**Metabolites identified across several tissues of common fig (Ficus carica)**

Several tissues of the common fig, Ficus carica, were analysed by liquid chromatography with tandem mass spectrometry, and the results were combined. Compounds were named by matching their fragmentation spectra against reference libraries. Fig is known for furanocoumarins such as psoralen and bergapten, which make its latex and leaves phototoxic.

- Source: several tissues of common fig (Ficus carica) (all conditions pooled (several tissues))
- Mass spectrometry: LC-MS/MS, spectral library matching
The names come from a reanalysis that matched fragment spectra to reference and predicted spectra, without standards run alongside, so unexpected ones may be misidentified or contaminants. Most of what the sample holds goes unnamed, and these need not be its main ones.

- 4-Oxododecanedioic acid
- 5'-Methylthioadenosine
- Adenine
- Afzelechin
- Choline
- Citric acid
- Dehydroascorbic acid
- Feruloyl malate
- Feruloylputrescine
- Glutamic acid
- Guanosine
- Herniarin
- Isoschaftoside
- Isoscoparin
- Jasmonic acid
- Marmesin
- N-Acetylphenylalanine
- N-Acetyltryptophan
- N6-Threonylcarbamoyladenosine
- Oxypeucedanin
- Pantothenic acid
- Phenylalanine
- Phenylethanolamine
- Prunetin
- Quinic acid
- Riboflavin
- Salvianic acid A
- Sinapic acid
- Sinapoyl malate
- Tetrahydroharman-3-carboxylic acid
- Tryptophan
- Undecanedioic acid

Marmesin, the dihydrofuranocoumarin intermediate on the route to psoralen, appears alongside the furanocoumarin oxypeucedanin and the simple coumarin herniarin. This fits the well-known furanocoumarin chemistry of fig. Other plant phenolics include the C-glycosyl flavones isoschaftoside and isoscoparin, and hydroxycinnamic acid esters of malate. Each name rests on a library match in a single run, so all are tentative. Because results from the tissues are combined, no compound can be assigned to a particular organ.